pdhA (Pyruvate dehydrogenase E1 component, alpha subunit), Bordetella pertussis

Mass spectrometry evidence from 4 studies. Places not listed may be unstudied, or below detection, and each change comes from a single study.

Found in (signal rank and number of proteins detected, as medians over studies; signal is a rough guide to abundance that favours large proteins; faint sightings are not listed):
cultured cells  rank 640 of 1400 (3 studies, 280 to 850)

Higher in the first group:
hfq deletion vs wild type, both in iron-depleted medium — Bordetella pertussis Tohama I cultured in Steiner-Scholte medium — 5.5x (n=4)
26 h vs 22 h of batch culture — Bordetella pertussis Tohama I cells from batch bioreactor cultures in chemically defined Stainer-Scholte-derived medium — 1.8x (n=3)
50 mM MgSO4 modulating conditions vs non-modulating conditions, in wild type — Bordetella pertussis Tohama I cells grown in Stainer-Scholte medium — 5.4x (n=5)

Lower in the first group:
iron-depleted vs iron-replete medium, wild type — Bordetella pertussis Tohama I cultured in Steiner-Scholte medium — 5x (n=4)
18 h 45 min vs 12 h of batch culture — Bordetella pertussis Tohama I cells from batch bioreactor cultures in chemically defined Stainer-Scholte-derived medium — 1.6x (n=3)